**Protein composition of paediatric human cerebrospinal fluid from children with bacterial meningitis, viral meningitis or no CNS infection (1 to 314 of 628)**

Cerebrospinal fluid was collected by lumbar puncture from children admitted to a paediatric neurology department. The children had confirmed or suspected bacterial meningitis, confirmed or suspected viral meningitis, or no central nervous system infection; the uninfected controls had benign intracranial hypertension. Here the proteins are ranked by abundance across all of these children together. Much of the protein in CSF comes from plasma across the blood–CSF barrier, and the rest is made within the brain and meninges.

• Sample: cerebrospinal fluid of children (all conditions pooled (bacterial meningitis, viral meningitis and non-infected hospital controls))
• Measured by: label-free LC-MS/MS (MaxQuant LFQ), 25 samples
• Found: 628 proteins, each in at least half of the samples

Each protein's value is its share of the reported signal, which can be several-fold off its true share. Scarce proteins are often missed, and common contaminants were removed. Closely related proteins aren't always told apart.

| gene name | protein | abundance (%) | found in |
| --- | --- | --- | --- |
| ALB | Albumin | 45 | 25/25 |
| TF | Serotransferrin | 8.4 | 25/25 |
| SERPINA1 | Alpha-1-antitrypsin | 3.1 | 25/25 |
| APOE | Apolipoprotein E | 3 | 25/25 |
| C3 | Complement C3 | 2.7 | 25/25 |
| IGHG1 | Immunoglobulin gamma-1 heavy chain | 2 | 25/25 |
| C4B | Complement C4-B | 1.9 | 25/25 |
| A2M | Alpha-2-macroglobulin | 1.5 | 25/25 |
| APOA1 | Apolipoprotein A-I | 1.4 | 25/25 |
| CLU | Clusterin | 1.3 | 25/25 |
| CST3 | Cystatin-C | 1.2 | 25/25 |
| HPX | Hemopexin | 1.1 | 25/25 |
| B2M | Beta-2-microglobulin | 0.8 | 25/25 |
| ORM1 | Alpha-1-acid glycoprotein 1 | 0.78 | 25/25 |
| IGLC2 | Immunoglobulin lambda constant 2 | 0.74 | 25/25 |
| HP | Haptoglobin | 0.71 | 25/25 |
| SERPINF1 | Pigment epithelium-derived factor | 0.69 | 25/25 |
| CP | Ceruloplasmin | 0.67 | 25/25 |
| SERPINA3 | Alpha-1-antichymotrypsin | 0.65 | 25/25 |
| FN1 | Fibronectin | 0.62 | 25/25 |
| CFH | Complement factor H | 0.54 | 25/25 |
| CHGB | Secretogranin-1 | 0.54 | 25/25 |
| CFB | Complement factor B | 0.53 | 25/25 |
| GC | Vitamin D-binding protein | 0.5 | 25/25 |
| GSN | Gelsolin | 0.47 | 25/25 |
| SERPING1 | Plasma protease C1 inhibitor | 0.39 | 25/25 |
| AGT | Angiotensinogen | 0.36 | 25/25 |
| ENPP2 | Autotaxin | 0.36 | 25/25 |
| IGHG2 | Immunoglobulin heavy constant gamma 2 | 0.35 | 25/25 |
| DKK3 | Dickkopf-related protein 3 | 0.35 | 25/25 |
| FBLN1 | Fibulin-1 | 0.35 | 25/25 |
| APOA4 | Apolipoprotein A-IV | 0.34 | 25/25 |
| PLG | Plasminogen | 0.32 | 25/25 |
| IGHG3 | Immunoglobulin heavy constant gamma 3 | 0.31 | 25/25 |
| CHL1 | Neural cell adhesion molecule L1-like protein | 0.3 | 25/25 |
| APOH | Beta-2-glycoprotein 1 | 0.29 | 25/25 |
| APLP1 | Amyloid beta precursor like protein 1 | 0.29 | 25/25 |
| SERPINC1 | Antithrombin-III | 0.29 | 25/25 |
| CHGA | Chromogranin-A | 0.28 | 25/25 |
| IGHA1 | Immunoglobulin heavy constant alpha 1 | 0.27 | 25/25 |
| AHSG | Alpha-2-HS-glycoprotein | 0.27 | 25/25 |
| IGHM | Immunoglobulin heavy constant mu | 0.27 | 25/25 |
| TTR | Transthyretin | 0.26 | 25/25 |
| NRCAM | Neuronal cell adhesion molecule | 0.26 | 25/25 |
| NELL2 | Protein kinase C-binding protein NELL2 | 0.25 | 25/25 |
| SPARCL1 | SPARC-like protein 1 | 0.24 | 25/25 |
| SCG3 | Secretogranin-3 | 0.24 | 25/25 |
| SPP1 | Osteopontin | 0.23 | 25/25 |
| KLK6 | Kallikrein-6 | 0.23 | 25/25 |
| IGFBP7 | Insulin-like growth factor-binding protein 7 | 0.22 | 25/25 |
| F2 | Prothrombin | 0.21 | 25/25 |
| A1BG | Alpha-1B-glycoprotein | 0.21 | 25/25 |
| KNG1 | Kininogen-1 | 0.2 | 25/25 |
| ORM2 | Alpha-1-acid glycoprotein 2 | 0.2 | 25/25 |
| CNTN1 | Contactin-1 | 0.19 | 25/25 |
| CLEC3B | Tetranectin | 0.19 | 25/25 |
| C7 | Complement component C7 | 0.19 | 25/25 |
| C1S | Complement C1s subcomponent | 0.18 | 25/25 |
| LGALS3BP | Galectin-3-binding protein | 0.18 | 25/25 |
| FGA | Fibrinogen alpha chain | 0.18 | 25/25 |
| C1R | Complement C1r subcomponent | 0.17 | 25/25 |
| FGG | Fibrinogen gamma chain | 0.17 | 25/25 |
| VTN | Vitronectin | 0.17 | 25/25 |
| NCAM1 | Neural cell adhesion molecule 1 | 0.17 | 25/25 |
| P0DOX7 | Immunoglobulin kappa light chain | 0.16 | 25/25 |
| VGF | Neurosecretory protein VGF | 0.16 | 25/25 |
| EFEMP1 | EGF-containing fibulin-like extracellular matrix protein 1 | 0.16 | 25/25 |
| CLSTN1 | Calsyntenin-1 | 0.16 | 25/25 |
| APP | Amyloid-beta precursor protein | 0.15 | 25/25 |
| AZGP1 | Zinc-alpha-2-glycoprotein | 0.15 | 25/25 |
| B4GAT1 | Beta-1,4-glucuronyltransferase 1 | 0.14 | 25/25 |
| FGB | Fibrinogen beta chain | 0.14 | 25/25 |
| FCGBP | IgGFc-binding protein | 0.14 | 25/25 |
| APOD | Apolipoprotein D | 0.13 | 25/25 |
| SERPINF2 | Alpha-2-antiplasmin | 0.12 | 25/25 |
| FAM3C | Protein FAM3C | 0.11 | 25/25 |
| PCSK1N | ProSAAS | 0.11 | 25/25 |
| P0DOX2 | Immunoglobulin alpha-2 heavy chain | 0.11 | 25/25 |
| CD14 | Monocyte differentiation antigen CD14 | 0.1 | 25/25 |
| IGFBP2 | Insulin-like growth factor-binding protein 2 | 0.1 | 25/25 |
| NPC2 | NPC intracellular cholesterol transporter 2 | 0.099 | 25/25 |
| NCAN | Neurocan core protein | 0.094 | 25/25 |
| CRTAC1 | Cartilage acidic protein 1 | 0.094 | 25/25 |
| PRNP | Major prion protein | 0.093 | 25/25 |
| BCAN | Brevican core protein | 0.093 | 24/25 |
| COL1A1 | Collagen alpha-1(I) chain | 0.092 | 25/25 |
| ITIH2 | Inter-alpha-trypsin inhibitor heavy chain H2 | 0.092 | 25/25 |
| PSAP | Prosaposin | 0.092 | 25/25 |
| PENK | Proenkephalin-A | 0.09 | 25/25 |
| IGKV3-20 | Immunoglobulin kappa variable 3-20 | 0.087 | 25/25 |
| ITIH4 | Inter-alpha-trypsin inhibitor heavy chain H4 | 0.086 | 25/25 |
| OGN | Mimecan | 0.086 | 25/25 |
| APOA2 | Apolipoprotein A-II | 0.081 | 25/25 |
| CDH2 | Cadherin-2 | 0.079 | 25/25 |
| SCG5 | Neuroendocrine protein 7B2 | 0.078 | 25/25 |
| CNDP1 | Beta-Ala-His dipeptidase | 0.075 | 25/25 |
| RELN | Reelin | 0.074 | 24/25 |
| PLTP | Phospholipid transfer protein | 0.073 | 25/25 |
| NTM | Neurotrimin | 0.072 | 25/25 |
| LRG1 | Leucine-rich alpha-2-glycoprotein | 0.071 | 25/25 |
| LSAMP | Limbic system-associated membrane protein | 0.069 | 25/25 |
| RBP4 | Retinol-binding protein 4 | 0.069 | 25/25 |
| HRG | Histidine-rich glycoprotein | 0.067 | 25/25 |
| C2 | Complement C2 | 0.066 | 25/25 |
| AFM | Afamin | 0.066 | 25/25 |
| SOD1 | Superoxide dismutase [Cu-Zn] | 0.066 | 25/25 |
| IGLL5/IGLC1 | Immunoglobulin lambda-1 light chain | 0.065 | 25/25 |
| ACTB | Actin, cytoplasmic 1 | 0.064 | 25/25 |
| WFIKKN2 | WAP, Kazal, immunoglobulin, Kunitz and NTR domain-containing protein 2 | 0.062 | 24/25 |
| SOD3 | Extracellular superoxide dismutase [Cu-Zn] | 0.062 | 25/25 |
| C1QB | Complement C1q subcomponent subunit B | 0.06 | 25/25 |
| PROS1 | Vitamin K-dependent protein S | 0.059 | 25/25 |
| GM2A | Ganglioside GM2 activator | 0.059 | 25/25 |
| SERPIND1 | Heparin cofactor 2 | 0.059 | 25/25 |
| CTSD | Cathepsin D | 0.056 | 25/25 |
| SCG2 | Secretogranin-2 | 0.056 | 24/25 |
| AMBP | Protein AMBP | 0.054 | 25/25 |
| PKM | Pyruvate kinase PKM | 0.052 | 25/25 |
| C5 | Complement C5 | 0.052 | 25/25 |
| C9 | Complement component C9 | 0.052 | 25/25 |
| SPARC | SPARC | 0.049 | 25/25 |
| CFI | Complement factor I | 0.049 | 25/25 |
| PEBP1 | Phosphatidylethanolamine-binding protein 1 | 0.048 | 25/25 |
| CACNA2D1 | Voltage-dependent calcium channel subunit alpha-2/delta-1 | 0.048 | 23/25 |
| COL6A1 | Collagen alpha-1(VI) chain | 0.048 | 25/25 |
| TIMP1 | Metalloproteinase inhibitor 1 | 0.048 | 25/25 |
| PCOLCE | Procollagen C-endopeptidase enhancer 1 | 0.047 | 25/25 |
| IGHG4 | Immunoglobulin heavy constant gamma 4 | 0.047 | 25/25 |
| PTGDS | Prostaglandin-H2 D-isomerase | 0.046 | 25/25 |
| CDH13 | Cadherin-13 | 0.045 | 23/25 |
| CADM3 | Cell adhesion molecule 3 | 0.045 | 24/25 |
| CPE | Carboxypeptidase E | 0.044 | 23/25 |
| IGFBP4 | Insulin-like growth factor-binding protein 4 | 0.043 | 25/25 |
| EPHA4 | Ephrin type-A receptor 4 | 0.043 | 24/25 |
| IGFBP6 | Insulin-like growth factor-binding protein 6 | 0.043 | 25/25 |
| SIRPA/SIRPB1 | Tyrosine-protein phosphatase non-receptor type substrate 1 | 0.042 | 24/25 |
| NPTXR | Neuronal pentraxin receptor | 0.041 | 23/25 |
| ECM1 | Extracellular matrix protein 1 | 0.04 | 25/25 |
| NRXN1 | Neurexin-1 | 0.04 | 23/25 |
| ITIH1 | Inter-alpha-trypsin inhibitor heavy chain H1 | 0.04 | 25/25 |
| PGLYRP2 | N-acetylmuramoyl-L-alanine amidase | 0.039 | 25/25 |
| CHI3L1 | Chitinase-3-like protein 1 | 0.039 | 25/25 |
| NEO1 | Neogenin | 0.039 | 24/25 |
| C4A | Complement C4-A | 0.036 | 25/25 |
| F5 | Coagulation factor V | 0.036 | 25/25 |
| HSPG2 | Basement membrane-specific heparan sulfate proteoglycan core protein | 0.036 | 25/25 |
| MMP2 | 72 kDa type IV collagenase | 0.035 | 25/25 |
| C1QA | Complement C1q subcomponent subunit A | 0.034 | 24/25 |
| TIMP2 | Metalloproteinase inhibitor 2 | 0.033 | 25/25 |
| LUM | Lumican | 0.033 | 25/25 |
| NRXN3 | Neurexin-3 | 0.032 | 23/25 |
| C1QC | Complement C1q subcomponent subunit C | 0.032 | 25/25 |
| PAM | Peptidyl-glycine alpha-amidating monooxygenase | 0.032 | 24/25 |
| IGF2 | Insulin-like growth factor 2 | 0.032 | 25/25 |
| DAG1 | Dystroglycan 1 | 0.031 | 24/25 |
| IGKC | Immunoglobulin kappa constant | 0.031 | 23/25 |
| CNTN2 | Contactin-2 | 0.03 | 24/25 |
| NRXN2 | Neurexin-2 | 0.03 | 23/25 |
| THY1 | Thy-1 membrane glycoprotein | 0.03 | 25/25 |
| IGHV1-69 | Immunoglobulin heavy variable 1-69 | 0.029 | 25/25 |
| CD163 | Scavenger receptor cysteine-rich type 1 protein M130 | 0.029 | 25/25 |
| SERPINA6 | Corticosteroid-binding globulin | 0.029 | 25/25 |
| TGFBI | Transforming growth factor-beta-induced protein ig-h3 | 0.029 | 25/25 |
| TMSB4X | Thymosin beta-4 | 0.029 | 25/25 |
| CADM1 | Cell adhesion molecule 1 | 0.029 | 24/25 |
| IGHV3-23 | Immunoglobulin heavy variable 3-23 | 0.028 | 20/25 |
| COL3A1 | Collagen alpha-1(III) chain | 0.027 | 25/25 |
| GOT1 | Aspartate aminotransferase, cytoplasmic | 0.027 | 25/25 |
| TMEM132A | Transmembrane protein 132A | 0.027 | 23/25 |
| CADM4 | Cell adhesion molecule 4 | 0.027 | 24/25 |
| NID1 | Nidogen-1 | 0.027 | 25/25 |
| NPTX1 | Neuronal pentraxin-1 | 0.027 | 24/25 |
| APLP2 | Amyloid beta precursor like protein 2 | 0.026 | 23/25 |
| FAT2 | Protocadherin Fat 2 | 0.026 | 23/25 |
| IGKV2D-29/IGKV2-29 | Immunoglobulin kappa variable 2D-29 | 0.026 | 13/25 |
| FSTL1 | Follistatin-related protein 1 | 0.026 | 25/25 |
| NUCB1 | Nucleobindin-1 | 0.025 | 25/25 |
| ALDOA | Fructose-bisphosphate aldolase A | 0.025 | 25/25 |
| C8B | Complement component C8 beta chain | 0.025 | 25/25 |
| PTPRZ1 | Receptor-type tyrosine-protein phosphatase zeta | 0.025 | 24/25 |
| LMAN2 | Vesicular integral-membrane protein VIP36 | 0.024 | 25/25 |
| CSF1R | Macrophage colony-stimulating factor 1 receptor | 0.024 | 25/25 |
| IGHV1-2 | Immunoglobulin heavy variable 1-2 | 0.024 | 25/25 |
| SEZ6 | Seizure protein 6 homolog | 0.024 | 24/25 |
| APOB | Apolipoprotein B-100 | 0.023 | 25/25 |
| LDHB | L-lactate dehydrogenase B chain | 0.023 | 25/25 |
| C6 | Complement component C6 | 0.022 | 25/25 |
| IGHV4-38-2/IGHV4-30-4/IGHV4-39 | Immunoglobulin heavy variable 4-38-2 | 0.022 | 25/25 |
| SEZ6L | Seizure 6-like protein | 0.022 | 23/25 |
| SAA4 | Serum amyloid A-4 protein | 0.022 | 25/25 |
| F12 | Coagulation factor XII | 0.021 | 25/25 |
| COL18A1 | Collagen alpha-1(XVIII) chain | 0.021 | 25/25 |
| NCAM2 | Neural cell adhesion molecule 2 | 0.021 | 24/25 |
| LY6H | Lymphocyte antigen 6H | 0.021 | 25/25 |
| CCN3 | CCN family member 3 | 0.021 | 25/25 |
| COL1A2 | Collagen alpha-2(I) chain | 0.021 | 25/25 |
| PIK3IP1 | Phosphoinositide-3-kinase-interacting protein 1 | 0.021 | 24/25 |
| CALR | Calreticulin | 0.021 | 25/25 |
| TPI1 | Triosephosphate isomerase | 0.02 | 24/25 |
| IGHV5-51/IGHV5-10-1 | Immunoglobulin heavy variable 5-51 | 0.02 | 25/25 |
| ALCAM | CD166 antigen | 0.02 | 24/25 |
| CFD | Complement factor D | 0.019 | 25/25 |
| AGRN | Agrin | 0.019 | 25/25 |
| PLXDC2 | Plexin domain-containing protein 2 | 0.019 | 25/25 |
| CFHR1 | Complement factor H-related protein 1 | 0.019 | 25/25 |
| BASP1 | Brain acid soluble protein 1 | 0.019 | 25/25 |
| CD44 | CD44 antigen | 0.019 | 24/25 |
| C8G | Complement component C8 gamma chain | 0.018 | 25/25 |
| APOC3 | Apolipoprotein C-III | 0.018 | 25/25 |
| TNXB | Tenascin-X | 0.018 | 25/25 |
| IGLV3-10 | Immunoglobulin lambda variable 3-10 | 0.018 | 25/25 |
| PON1 | Serum paraoxonase/arylesterase 1 | 0.018 | 25/25 |
| IGLV3-25 | Immunoglobulin lambda variable 3-25 | 0.017 | 25/25 |
| COL6A3 | Collagen alpha-3(VI) chain | 0.017 | 25/25 |
| MEGF8 | Multiple epidermal growth factor-like domains protein 8 | 0.017 | 22/25 |
| NFASC | Neurofascin | 0.017 | 22/25 |
| NEGR1 | Neuronal growth regulator 1 | 0.017 | 22/25 |
| GOLM1 | Golgi membrane protein 1 | 0.017 | 24/25 |
| CGREF1 | Cell growth regulator with EF hand domain protein 1 | 0.016 | 25/25 |
| GAPDH | Glyceraldehyde-3-phosphate dehydrogenase | 0.016 | 25/25 |
| CADM2 | Cell adhesion molecule 2 | 0.016 | 24/25 |
| ADGRL1 | Adhesion G protein-coupled receptor L1 | 0.016 | 23/25 |
| ALDOC | Fructose-bisphosphate aldolase C | 0.015 | 25/25 |
| FBLN2 | Fibulin-2 | 0.015 | 25/25 |
| HSPA5 | Endoplasmic reticulum chaperone BiP | 0.015 | 25/25 |
| QSOX1 | Sulfhydryl oxidase 1 | 0.015 | 25/25 |
| HBA1 | Hemoglobin subunit alpha | 0.015 | 25/25 |
| ISLR | Immunoglobulin superfamily containing leucine-rich repeat protein | 0.014 | 25/25 |
| CTSB | Cathepsin B | 0.014 | 25/25 |
| GPX3 | Glutathione peroxidase 3 | 0.014 | 25/25 |
| PTPRN2 | Receptor-type tyrosine-protein phosphatase N2 | 0.014 | 23/25 |
| VCAN | Versican core protein | 0.014 | 25/25 |
| MCAM | Cell surface glycoprotein MUC18 | 0.014 | 22/25 |
| ATP6AP1 | V-type proton ATPase subunit S1 | 0.014 | 23/25 |
| ITIH3 | Inter-alpha-trypsin inhibitor heavy chain H3 | 0.014 | 23/25 |
| C4BPA | C4b-binding protein alpha chain | 0.014 | 23/25 |
| SERPINA4 | Kallistatin | 0.014 | 25/25 |
| KLKB1 | Plasma kallikrein | 0.014 | 25/25 |
| VSIG4 | V-set and immunoglobulin domain-containing protein 4 | 0.014 | 25/25 |
| OPCML | Opioid-binding protein/cell adhesion molecule | 0.014 | 23/25 |
| LCAT | Phosphatidylcholine-sterol acyltransferase | 0.013 | 25/25 |
| SERPINA7 | Thyroxine-binding globulin | 0.013 | 25/25 |
| L1CAM | Neural cell adhesion molecule L1 | 0.013 | 22/25 |
| FBLN5 | Fibulin-5 | 0.013 | 24/25 |
| NID2 | Nidogen-2 | 0.013 | 25/25 |
| SPON1 | Spondin-1 | 0.012 | 23/25 |
| IGSF8 | Immunoglobulin superfamily member 8 | 0.012 | 22/25 |
| PRSS1/PRSS3P2/PRSS2 | Serine protease 1 | 0.012 | 25/25 |
| HABP2 | Factor VII-activating protease | 0.012 | 25/25 |
| RARRES2 | Retinoic acid receptor responder protein 2 | 0.012 | 25/25 |
| C8A | Complement component C8 alpha chain | 0.012 | 25/25 |
| SEMA7A | Semaphorin-7A | 0.012 | 21/25 |
| ATRN | Attractin | 0.012 | 25/25 |
| BTD | Biotinidase | 0.011 | 25/25 |
| TMEM132D | Transmembrane protein 132D | 0.011 | 22/25 |
| PPIB | Peptidyl-prolyl cis-trans isomerase B | 0.011 | 23/25 |
| GFRA2 | GDNF family receptor alpha-2 | 0.011 | 23/25 |
| POMGNT1 | Protein O-linked-mannose beta-1,2-N-acetylglucosaminyltransferase 1 | 0.011 | 22/25 |
| ADAM22 | Disintegrin and metalloproteinase domain-containing protein 22 | 0.011 | 25/25 |
| PI16 | Peptidase inhibitor 16 | 0.011 | 25/25 |
| RNASET2 | Ribonuclease T2 | 0.011 | 24/25 |
| IGHV3-49 | Immunoglobulin heavy variable 3-49 | 0.011 | 25/25 |
| LYZ | Lysozyme C | 0.011 | 25/25 |
| PEBP4 | Phosphatidylethanolamine-binding protein 4 | 0.011 | 24/25 |
| IGHV3-9 | Immunoglobulin heavy variable 3-9 | 0.01 | 25/25 |
| MDH1 | Malate dehydrogenase, cytoplasmic | 0.01 | 22/25 |
| JCHAIN | Immunoglobulin J chain | 0.01 | 20/25 |
| YWHAG | 14-3-3 protein gamma | 0.01 | 15/25 |
| GDA | Guanine deaminase | 0.01 | 23/25 |
| PTPRG | Receptor-type tyrosine-protein phosphatase gamma | 0.0099 | 25/25 |
| MAN1A1 | Mannosyl-oligosaccharide 1,2-alpha-mannosidase IA | 0.0098 | 25/25 |
| PTPRS | Receptor-type tyrosine-protein phosphatase S | 0.0096 | 24/25 |
| PTPRD | Receptor-type tyrosine-protein phosphatase delta | 0.0096 | 21/25 |
| VSTM2A | V-set and transmembrane domain-containing protein 2A | 0.0095 | 25/25 |
| CLSTN3 | Calsyntenin-3 | 0.0094 | 25/25 |
| VSTM2B | V-set and transmembrane domain-containing protein 2B | 0.0093 | 23/25 |
| SDF4 | 45 kDa calcium-binding protein | 0.0092 | 22/25 |
| SEZ6L2 | Seizure 6-like protein 2 | 0.009 | 22/25 |
| ECM2 | Extracellular matrix protein 2 | 0.0088 | 25/25 |
| ST6GAL2 | Beta-galactoside alpha-2,6-sialyltransferase 2 | 0.0085 | 17/25 |
| ITIH5 | Inter-alpha-trypsin inhibitor heavy chain H5 | 0.0083 | 19/25 |
| DCN | Decorin | 0.0083 | 23/25 |
| LDHA | L-lactate dehydrogenase A chain | 0.0083 | 25/25 |
| VCAM1 | Vascular cell adhesion protein 1 | 0.008 | 25/25 |
| FBN1 | Fibrillin-1 | 0.008 | 24/25 |
| SERPINI1 | Neuroserpin | 0.008 | 20/25 |
| IGFBPL1 | Insulin-like growth factor-binding protein-like 1 | 0.0079 | 19/25 |
| PPIA | Peptidyl-prolyl cis-trans isomerase A | 0.0078 | 25/25 |
| VASN | Vasorin | 0.0077 | 25/25 |
| CD55 | Complement decay-accelerating factor | 0.0077 | 20/25 |
| IGKV1-33/IGKV1D-33 | Immunoglobulin kappa variable 1-33 | 0.0076 | 25/25 |
| CDH6 | Cadherin-6 | 0.0076 | 23/25 |
| RTN4R | Reticulon-4 receptor | 0.0075 | 20/25 |
| IGLV3-19 | Immunoglobulin lambda variable 3-19 | 0.0072 | 25/25 |
| SUSD5 | Sushi domain-containing protein 5 | 0.0071 | 23/25 |
| SORCS3 | VPS10 domain-containing receptor SorCS3 | 0.0071 | 21/25 |
| ENDOD1 | Endonuclease domain-containing 1 protein | 0.007 | 22/25 |
| FCGR3A | Low affinity immunoglobulin gamma Fc region receptor III-A | 0.007 | 25/25 |
| CPN2 | Carboxypeptidase N subunit 2 | 0.0068 | 23/25 |
| COLEC12 | Collectin-12 | 0.0068 | 24/25 |
| FGFR1 | Fibroblast growth factor receptor 1 | 0.0068 | 23/25 |
| LRP1 | Prolow-density lipoprotein receptor-related protein 1 | 0.0068 | 24/25 |
| SULF2 | Extracellular sulfatase Sulf-2 | 0.0067 | 19/25 |
| IGLV8-61 | Immunoglobulin lambda variable 8-61 | 0.0067 | 24/25 |
| LCP1 | Plastin-2 | 0.0067 | 25/25 |
| PCDH1 | Protocadherin-1 | 0.0066 | 21/25 |
| LGALS1 | Galectin-1 | 0.0066 | 25/25 |
| CDH15 | Cadherin-15 | 0.0065 | 19/25 |
| CNTFR | Ciliary neurotrophic factor receptor subunit alpha | 0.0065 | 23/25 |
| PGAM1 | Phosphoglycerate mutase 1 | 0.0065 | 22/25 |
| LYVE1 | Lymphatic vessel endothelial hyaluronic acid receptor 1 | 0.0064 | 25/25 |
| ROBO1 | Roundabout homolog 1 | 0.0064 | 23/25 |
| CARTPT | Cocaine- and amphetamine-regulated transcript protein | 0.0063 | 22/25 |
| SLITRK1 | SLIT and NTRK-like protein 1 | 0.0063 | 22/25 |

Plasma-derived proteins lead the list: albumin, transferrin, alpha-1-antitrypsin, complement C3 and immunoglobulins. Brain-derived secreted proteins also rank well, including apolipoprotein E, cystatin C, the secretogranins and chromogranin A, and the neural adhesion molecules CHL1 and NRCAM. Because bacterial meningitis disrupts the blood–CSF barrier and drives an acute-phase response, the infected children probably contribute extra plasma and complement proteins to this pooled profile. Values are each protein's share of the total measured protein intensity, not absolute amounts. The 25 replicates come from 23 children, so some are repeat measurements of the same child.